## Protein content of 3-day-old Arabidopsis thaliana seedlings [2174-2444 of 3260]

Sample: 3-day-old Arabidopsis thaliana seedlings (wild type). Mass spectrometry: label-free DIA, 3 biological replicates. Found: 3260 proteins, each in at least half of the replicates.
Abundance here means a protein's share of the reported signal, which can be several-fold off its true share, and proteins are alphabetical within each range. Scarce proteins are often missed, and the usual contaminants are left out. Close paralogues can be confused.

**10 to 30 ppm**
Acylamino-acid-releasing enzyme (AARE) [Q84LM4]; ABC transporter B family member 28 (ABCB28) [Q8LPQ6]; ABC transporter G family member 35 (ABCG35) [Q7PC86]; ABC transporter I family member 21 (ABCI21) [Q9XF19]; Inner membrane protein ALBINO3, chloroplastic (ALB3) [Q8LBP4]; Allene oxide cyclase 2, chloroplastic (AOC2) [Q9LS02]; AP-2 complex subunit sigma (AP17) [Q84WL9]; Probable methyltransferase PMT8 (At1g04430) [Q940J9]; 3-hydroxyisobutyryl-CoA hydrolase-like protein 5 (At1g06550) [Q9SHJ8]; 2-oxoadipate dioxygenase/decarboxylase (At1g27020) [AT1G27020]; T12C22.21 protein (At1g44920) [AT1G44920]; Endoglucanase 10 (At1g75680) [Q8LCP6]; Coatomer subunit beta'-1 (At1g79990) [Q9CAA0]; Probable sarcosine oxidase (At2g24580) [Q9SJA7]; Putative GTP-binding protein (At2g31060) [AT2G31060]; Probable methyltransferase PMT25 (At2g34300) [Q0WT31]; Uncharacterized protein At2g38770 (At2g38770) [AT2G38770]; Stress-induced protein KIN2-like (At3g02480) [AT3G02480].
NADPH-dependent aldehyde reductase-like protein, chloroplastic (At3g03980) [Q9SQR4]; Protein YIP (At3g05280) [AT3G05280]; Initiation factor 4F subunit (DUF1350) (At3g43540) [AT3G43540]; Translation initiation factor IF-1, chloroplastic (At4g11175) [O82499]; AT4G39960.1; Uncharacterized protein At5g01010 (At5g01010) [AT5G01010]; Uncharacterized aarF domain-containing protein kinase At5g05200, chloroplastic (At5g05200) [Q9ASX5]; Auxin-responsive GH3 family protein (At5g13360) [AT5G13360]; Probable histone H2A.5 (At5g27670) [Q94F49]; AT5G43400.1; Probable protein phosphatase 2C 76 (At5g53140) [Q94AT1]; Pyruvate kinase (At5g63680) [AT5G63680]; Pyrophosphate-energized membrane proton pump 2 (AVPL1) [Q56ZN6]; Beta-galactosidase 4 (BGAL4) [Q9SCV8]; Cinnamyl alcohol dehydrogenase 4 (CAD4) [P48523]; Chloride channel protein CLC-a (CLC-A) [P92941]; ATP-dependent Clp protease ATP-binding subunit CLPT1, chloroplastic (CLPT1) [Q93WL3]; Calcium-dependent protein kinase 5 (CPK5) [Q38871].
Cold shock domain-containing protein 3 (CSP3) [Q94C69]; Ferritin-2, chloroplastic (FER2) [Q9SRL5]; ATPase GET3A (GET3A) [Q949M9]; GRR1-like protein 1 (GRH1) [Q9ZR12]; Glutathione S-transferase U24 (GSTU24) [Q9SHH6]; Glutathione S-transferase U7 (GSTU7) [Q9ZW24]; Heat shock 70 kDa protein 16 (HSP70-16) [Q9SAB1]; 3-isopropylmalate dehydrogenase 1, chloroplastic (IMDH1) [Q9FMT1]; Importin subunit alpha-6 (IMPA6) [Q9FWY7]; K(+) efflux antiporter 2, chloroplastic (KEA2) [O65272]; Leucine aminopeptidase (LKHA4) [Q9FY49]; Pentatricopeptide repeat-containing protein At3g53700, chloroplastic (MEE40) [Q9LFF1]; Pentatricopeptide repeat-containing protein MRL1, chloroplastic (MRL1) [Q0WLC6]; Cytosolic Fe-S cluster assembly factor NBP35 (NBP35) [Q8H1Q2]; Outer envelope pore protein 16-1, chloroplastic (OEP161) [Q9ZV24]; Proteasome subunit alpha type-1-A (PAF1) [P34066]; Probable plastid-lipid-associated protein 4, chloroplastic (PAP4) [Q9LU85]; Protochlorophyllide-dependent translocon component 52, chloroplastic (PTC52) [Q8W496].
Phosphatidylinositol 3,4,5-trisphosphate 3-phosphatase and protein-tyrosine-phosphatase PTEN2A (PTEN2A) [Q9LT75]; Beta-ureidopropionase (PYD3) [Q8H183]; Protein RAE1 (RAE1) [Q38942]; Large ribosomal subunit protein P1z (RPP1B) [O23095]; Importin beta-like SAD2 (SAD2) [F4IRR2]; Serine carboxypeptidase-like 25 (SCPL25) [Q8L9Y0]; Serine decarboxylase (SDC) [Q9MA74]; (+)-neomenthol dehydrogenase (SDR1) [Q9M2E2]; SH3 domain-containing protein 3 (SH3P3) [Q8L7W0]; Signal recognition particle subunit SRP54 3 (SRP-54C) [P49967]; Eukaryotic translation initiation factor 3 subunit D (TIF3D1) [P56820]; Mitochondrial import inner membrane translocase subunit TIM44-2 (TIM44-2) [Q5XF06]; Ubiquitin-like protein 5 (UBL5) [Q9FGZ9]; UDP-glycosyltransferase 85A1 (UGT85A1) [Q9SK82]; UDP-glucuronic acid decarboxylase 2 (UXS2) [Q9LZI2]; Vesicle-associated membrane protein 721 (VAMP721) [Q9ZTW3]; Vacuolar protein sorting-associated protein 26B (VPS26B) [Q9T091]; Ribosome biogenesis protein WDR12 homolog (WDR12) [Q9LF27].
Photosystem I assembly protein Ycf3 (ycf3) [P61843].

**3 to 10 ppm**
ADP,ATP carrier protein 3, mitochondrial (AAC3) [O49447]; Long-chain-fatty-acid--[acyl-carrier-protein] ligase AEE15, chloroplastic (AAE15) [Q8W471]; Protein ACTIVITY OF BC1 COMPLEX KINASE 1, chloroplastic (ABC1K1) [Q8RWG1]; ABC transporter F family member 4 (ABCF4) [Q9M1H3]; Calcium-transporting ATPase 1 (ACA1) [Q37145]; Calcium-transporting ATPase 2, plasma membrane-type (ACA2) [O81108]; Acyl-CoA hydrolase 2 (ACH2) [F4HU51]; 1-aminocyclopropane-1-carboxylate oxidase 4 (ACO4) [Q06588]; Acyl carrier protein 1, chloroplastic (ACP1) [P11829]; Endoplasmic reticulum oxidoreductin-2 (AERO2) [Q7X9I4]; Probable ADP-ribosylation factor GTPase-activating protein AGD8 (AGD8/AGD9) [Q8H100]; Ankyrin repeat domain-containing protein 2B (AKR2B) [Q29Q26]; THO complex subunit 4B (ALY2) [Q8L719]; AP-4 complex subunit mu (AP4M) [Q9SB50]; Glucose-1-phosphate adenylyltransferase large subunit 3, chloroplastic (APL3) [P55231]; Actin-related protein 4 (ARP4) [Q84M92]; Alpha-L-arabinofuranosidase 1 (ASD1) [Q9SG80].
TPR3 (At1g04190) [AT1G04190]; UBA domain-containing protein (At1g04850) [AT1G04850]; AT1G07750 protein (At1g07750) [AT1G07750]; Multiple inositol polyphosphate phosphatase 1 (At1g09870) [AT1G09870]; RNA cytidine acetyltransferase 1 (At1g10490) [Q9XIK4]; UspA domain-containing protein (At1g11360) [AT1G11360]; Pyridoxal phosphate homeostasis protein (At1g11930) [AT1G11930]; AT1G19140.1; RNA-binding (RRM/RBD/RNP motifs) family protein (At1g20880) [AT1G20880]; GDSL esterase/lipase At1g28670 (At1g28670) [Q38894]; (thale cress) hypothetical protein (At1g28680) [AT1G28680]; Probable eukaryotic translation initiation factor 5-1 (At1g36730) [Q9C8F1]; AT1G48860.2; (thale cress) hypothetical protein (At1g52510) [AT1G52510]; Protein translation factor SUI1 homolog 2 (At1g54290/At4g27130) [Q94JV4]; Small ribosomal subunit protein mS78 (rPPR3a) (At1g55890) [Q9LG23]; Probable nucleoredoxin 1 (At1g60420) [O80763].
cAMP-regulated phosphoprotein 19-related protein (At1g69510) [AT1G69510]; At1g77670 (At1g77670) [AT1G77670]; AT1G80030 protein (At1g80030) [AT1G80030]; Uncharacterized protein At2g07360 (At2g07360) [AT2G07360]; Expressed protein (At2g21440) [AT2G21440]; Expressed protein (At2g26340) [AT2G26340]; Uncharacterized protein At2g27730, mitochondrial (At2g27730) [Q9ZUX4]; DExH-box ATP-dependent RNA helicase DExH1 (At2g35920) [F4ILR7]; Uncharacterized protein At2g38710 (At2g38710) [Q9ZVJ2]; CTEXP (At2g40730) [AT2G40730]; Probable NADH dehydrogenase [ubiquinone] 1 alpha subcomplex subunit 12 (At3g03100) [Q9M9M9]; AT3G05090.1; Translation initiation factor eIF2B subunit beta (At3g07300) [AT3G07300]; Transmembrane protein (At3g07460) [AT3G07460]; Putative RNA-binding protein (At3g07810) [AT3G07810]; Enoyl-[acyl-carrier-protein] reductase, mitochondrial (At3g45770) [Q8LCU7]; Metal-dependent protein hydrolase (At3g49320) [AT3G49320].
AT3G56630.1; Pentatricopeptide repeat-containing protein At3g59040 (At3g59040) [Q9LYT2]; Allyl alcohol dehydrogenase-like protein (At3g59840) [AT3G59840]; Transducin family protein / WD-40 repeat family protein (At4g04940) [AT4G04940]; Cytochrome P450 (At4g12300) [AT4G12300]; Uncharacterized protein At4g13200, chloroplastic (At4g13200) [Q8LDV3]; Uncharacterized protein At4g15545 (At4g15545) [Q93W28]; Uncharacterized protein (At4g16180) [AT4G16180]; Acetylornithine deacetylase (At4g17830) [Q9C5C4]; GDSL esterase/lipase At4g18970 (At4g18970) [Q93YW8]; AT4G27640 protein (At4g27640) [AT4G27640]; Xaa-Pro dipeptidase (At4g29490) [AT4G29490]; Coatomer subunit beta-2 (At4g31490) [Q9SV20]; Acetamidase/Formamidase family protein (At4g37550) [AT4G37550]; AT4G38810.2; SAP domain-containing protein (At4g39680) [AT4G39680]; Haloacid dehalogenase-like hydrolase domain-containing protein At4g39970 (At4g39970) [Q680K2].
ER membrane protein complex subunit 4 (At5g10780) [AT5G10780]; (thale cress) hypothetical protein (At5g10830) [AT5G10830]; NAD(P)-binding Rossmann-fold superfamily protein (At5g15910) [AT5G15910]; Protein phosphatase 1 regulatory inhibitor subunit PPP1R7 homolog (At5g19680) [Q84WJ9]; Mevalonate kinase (At5g27450) [P46086]; Uncharacterized protein (At5g28740) [AT5G28740]; Uncharacterized protein At5g39570 (At5g39570) [Q9FKA5]; Endoplasmic reticulum transmembrane protein (At5g42570) [AT5G42570]; Signal recognition particle subunit SRP68 (At5g61970) [AT5G61970]; AT5G66920.1; Serine/threonine protein phosphatase 2A regulatory subunit B''alpha (B''ALPHA) [Q9XGR4]; Beta-adaptin-like protein C (BETAC-AD) [O81742]; Beta-galactosidase 8 (BGAL8) [Q9SCV4]; Probable inactive beta-glucosidase 25 (BGLU25) [O82772]; Biotin synthase, mitochondrial (BIO2) [P54967]; Ribosome biogenesis protein BRX1 homolog 2 (BRIX1-2/BRIX1-1) [Q9C928]; Serine/threonine-protein kinase BSK7 (BSK7) [F4I3M3].
Adenine nucleotide transporter BT1, chloroplastic/mitochondrial (BT1) [Q9SUV1]; Protein C2-DOMAIN ABA-RELATED 10 (CAR10) [Q9ZVF1]; Cell division cycle 5-like protein (CDC5) [P92948]; Protein CDI (CDI) [Q9XIP8]; Protein ECERIFERUM 2 (CER2) [Q39048]; Pre-mRNA cleavage factor Im 25 kDa subunit 2 (CFIS2) [Q8GXS3]; Chlorophyll synthase, chloroplastic (CHLG) [Q38833]; ATP-dependent Clp protease proteolytic subunit 2, mitochondrial (CLPP2) [Q9FN42]; ATP-dependent Clp protease ATP-binding subunit CLPT2, chloroplastic (CLPT2) [Q8GW78]; Probable methyltransferase At1g29790 (CLSC5) [Q8RWB7]; Conserved oligomeric Golgi complex subunit 5 (COG5) [Q9C9V9]; Cell division protein FtsY homolog, chloroplastic (CPFTSY) [O80842]; Chaperonin 60 subunit beta 3, chloroplastic (CPN60B3) [C0Z361]; GDSL esterase/lipase CPRD49 (CPRD49) [Q9SRM5]; Cleavage and polyadenylation specificity factor subunit 3-I (CPSF73-I) [Q9C952]; Calreticulin-2 (CRT2) [Q38858]; Cellulose synthase-like protein E1 (CSLE1) [Q8VZK9].
COP9 signalosome complex subunit 5a (CSN5A) [Q8LAZ7]; Cytochrome P450 84A1 (CYP84A1) [Q42600]; Protease Do-like 1, chloroplastic (DEGP1) [O22609]; Dirigent protein 6 (DIR6) [Q9SUQ8]; Ubiquitin domain-containing protein DSK2b (DSK2B) [Q9SII8]; 7-dehydrocholesterol reductase (DWF5) [Q9LDU6]; Late embryogenesis abundant protein ECP63 (ECP63) [Q9SKP0]; Probable zinc metalloprotease EGY2, chloroplastic (EGY2) [Q9FFK3]; Eukaryotic translation initiation factor 2 subunit alpha (EIF2A) [Q9FE78]; Peptidyl-prolyl cis-trans isomerase FKBP13, chloroplastic (FKBP13) [Q9SCY2]; Peptidyl-prolyl cis-trans isomerase FKBP15-2 (FKBP15-2) [Q38936]; Fasciclin-like arabinogalactan protein 9 (FLA9) [Q9ZWA8]; ATP-dependent zinc metalloprotease FTSH 4, mitochondrial (FTSH4) [O80983]; Small ribosomal subunit protein mS75 (GCD1) [Q9LVA9]; Heterodimeric geranylgeranyl pyrophosphate synthase large subunit 1, chloroplastic (GGPPS1) [P34802]; Glucuronokinase 1 (GLCAK1) [Q93ZC9]; Peroxisomal (S)-2-hydroxyacid oxidase GLO3 (GLO3) [Q24JJ8].
Germin-like protein subfamily 1 member 18 (GLP2A/GLP5A) [P92999]; 14-3-3-like protein GF14 mu (GRF9) [Q96299]; Glutathione S-transferase U27 (GSTU27) [Q9LZG7]; Tetrapyrrole-binding protein, chloroplastic (GUN4) [Q9LX31]; Omega-hydroxypalmitate O-feruloyl transferase (HHT1) [Q94CD1]; 4-hydroxyphenylpyruvate dioxygenase (HPD) [P93836]; Isovaleryl-CoA dehydrogenase, mitochondrial (IVD) [Q9SWG0]; Lysine-specific demethylase JMJ30 (JMJ30) [Q8RWR1]; 1-acyl-sn-glycerol-3-phosphate acyltransferase 2 (LPAT2) [Q8LG50]; Lysophospholipid acyltransferase 1 (LPCAT1) [F4IDU4]; Low-temperature-induced 65 kDa protein (LTI65) [Q04980]; MICOS complex subunit MIC60, mitochondrial (MIC60) [Q9ASV5]; Mitochondrial Rho GTPase 2 (MIRO2) [F4J0W4]; Mitochondrial pyruvate carrier 4 (MPC4) [O49636]; WD-40 repeat-containing protein MSI2 (MSI2) [O22468]; Transcription termination factor MTERF6, chloroplastic/mitochondrial (MTERF6) [Q9SZL6]; Alternative NAD(P)H-ubiquinone oxidoreductase C1, chloroplastic/mitochondrial (NDC1) [Q8GXR9].
NAD(P)H-quinone oxidoreductase subunit 5, chloroplastic (ndhF) [P56752]; Cysteine desulfurase 1, chloroplastic (NFS2) [Q93WX6]; DNA-directed RNA polymerase II subunit 2 (NRPB2) [P38420]; Nudix hydrolase 1 (NUDT1) [Q9CA40]; Nuclear pore complex protein NUP155 (NUP155) [F4HXV6]; GTP-binding protein OBGC, chloroplastic (OBGL) [Q8L7L0]; Organellar oligopeptidase A, chloroplastic/mitochondrial (OOP) [Q94AM1]; Oxysterol-binding protein-related protein 3C (ORP3C) [Q93Y40]; Phytanoyl-CoA dioxygenase (PAHX) [Q9ZVF6]; Peroxidase 31 (PER31) [Q9LHA7]; Pescadillo homolog (PES) [Q9LYK7]; Prefoldin subunit 3 (PFD3) [P57741]; Prefoldin subunit 6 (PFD6) [Q2HIK4]; D-3-phosphoglycerate dehydrogenase 2, chloroplastic (PGDH2) [O04130]; Probable pectinesterase/pectinesterase inhibitor 44 (PME44) [Q9SMY7]; Photosynthetic NDH subunit of subcomplex B 2, chloroplastic (PNSB2) [Q94AQ8]; Probable protein phosphatase 2C 20 (PPC3-1.2) [Q9SIU8].
PsbP domain-containing protein 3, chloroplastic (PPD3) [Q9S720]; Profilin-3 (PRF3) [Q9FE63]; Pre-mRNA-processing-splicing factor 8A (PRP8A) [Q9SSD2]; Probable ubiquitin conjugation factor E4 (PUB1) [Q9LF41]; Phosphoribosylglycinamide formyltransferase, chloroplastic (PUR3) [P52422]; Ras-related protein RABD1 (RABD1) [Q9ZRE2]; Ras-related protein RABD2a (RABD2A) [P28188]; Ferredoxin--NADP reductase, root isozyme 2, chloroplastic (RFNR2) [Q9S9P8]; UDP-arabinopyranose mutase 3 (RGP3) [O22666]; Putative DEAD-box ATP-dependent RNA helicase 29 (RH29) [O49289]; DEAD-box ATP-dependent RNA helicase 39 (RH39) [Q56X76]; DEAD-box ATP-dependent RNA helicase 47, mitochondrial (RH47) [Q8W4E1]; DEAD-box ATP-dependent RNA helicase 8 (RH8) [Q8RXK6]; Rho-N domain-containing protein 1, chloroplastic (RHON1) [Q94K75]; Large ribosomal subunit protein uL1x (RPL10AC) [P59231]; Small ribosomal subunit protein eS25y (RPS25B) [Q9SIK2]; Stearoyl-[acyl-carrier-protein] 9-desaturase 5, chloroplastic (S-ACP-DES5) [Q9M879].
Subtilisin-like protease SBT1.3 (SBT1.3) [Q9FLI4]; Serine carboxypeptidase-like 50 (SCPL50) [Q9M9Q6]; Stromal cell-derived factor 2-like protein (SDF2) [Q93ZE8]; 25.3 kDa vesicle transport protein SEC22-1 (SEC221) [Q94AU2]; Protein transport protein SEC23 A (SEC23A) [Q84WV4]; Protein transport protein SEC24 C (SEC24C) [Q9M081]; Galactolipid galactosyltransferase SFR2, chloroplastic (SFR2) [Q93Y07]; Structural maintenance of chromosomes protein 3 (SMC3) [Q56YN8]; Rhodanese-like domain-containing protein 11, chloroplastic (STR11) [Q0WWT7]; Thiosulfate/3-mercaptopyruvate sulfurtransferase 2 (STR2) [Q24JL3]; SufE-like protein 1, chloroplastic/mitochondrial (SUFE1) [Q84W65]; Protein SLOW WALKER 1 (SWA1) [O82266]; Asparagine--tRNA ligase, cytoplasmic 3 (SYNC3) [Q9SSK1]; Protein TEEBE (TEB) [O22940]; Protein TIC 22-like, chloroplastic (TIC22L) [F4J469]; Transmembrane 9 superfamily member 7 (TMN7) [Q9LIC2]; Two pore calcium channel protein 1 (TPC1) [Q94KI8].
Thiamine pyrophosphokinase 1 (TPK1) [B9DGU7]; Tryptophan synthase alpha chain, chloroplastic (TSA1) [Q42529]; UDP-glucose 6-dehydrogenase 1 (UGD1) [Q9FZE1]; UDP-glycosyltransferase 74B1 (UGT74B1) [O48676]; UDP-glycosyltransferase 74E2 (UGT74E2) [Q9SYK9]; UDP-glycosyltransferase 75B1 (UGT75B1) [Q9LR44]; Uridine/cytidine kinase UKL1, chloroplastic (UKL1) [Q9FKS0]; Regulator of nonsense transcripts 1 homolog (UPF1) [Q9FJR0]; Violaxanthin de-epoxidase, chloroplastic (VDE1) [Q39249]; Vacuolar protein-sorting-associated protein 33 homolog (VPS33) [Q94KJ7]; Xyloglucan endotransglucosylase/hydrolase protein 31 (XTH31) [P93046].